ADF8 Actin-depolymerizing factor 8 in Arabidopsis thaliana [Q570Y6]

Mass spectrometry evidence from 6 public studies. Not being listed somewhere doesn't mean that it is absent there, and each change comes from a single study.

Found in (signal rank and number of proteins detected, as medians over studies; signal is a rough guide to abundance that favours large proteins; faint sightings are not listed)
* seedling | no. 2700 of 5100 (2 studies, 2700 to 2800)
* root | no. 3700 of 6600 (3 studies, 2900 to 4100)

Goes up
* Arabidopsis thaliana Col-0 plants | nitrogen starvation vs control with nitrogen | 2.2× (n=4)
* Arabidopsis thaliana plants | nitrogen starvation vs control with nitrogen, in atg5 knockout | 1.5× (n=4)

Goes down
* Arabidopsis thaliana plants | carbon starvation vs control with carbon, in atg7 knockout | quantified only in atg7 control (n=4)